**Mus musculus Raet1c (Retinoic acid early-inducible protein 1-gamma)**

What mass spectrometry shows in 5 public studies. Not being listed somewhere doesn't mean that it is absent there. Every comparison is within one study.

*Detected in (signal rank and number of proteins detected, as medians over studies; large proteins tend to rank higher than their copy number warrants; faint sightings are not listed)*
• IMG microglial cells — #460 of 8300 (1 study)
• oocytes — #1900 of 3700 (1 study)

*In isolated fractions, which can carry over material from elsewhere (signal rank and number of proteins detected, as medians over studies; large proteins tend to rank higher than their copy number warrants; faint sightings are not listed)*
• pancreatic cancer cells, cell surface — #150 of 590 (1 study)
• small intestinal epithelial cells, membranes — #1400 of 6400 (1 study)

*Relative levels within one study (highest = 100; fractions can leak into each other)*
• fractions of 4T1 cells: small extracellular vesicles 100, blebbisomes 19, motile vesicles 7, 2800 g pellet 6, down to large extracellular vesicles 3

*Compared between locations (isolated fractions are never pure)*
• MoVes vs small EVs — extracellular vesicles from mouse 4T1 breast cancer cells — 13-fold lower (n=3)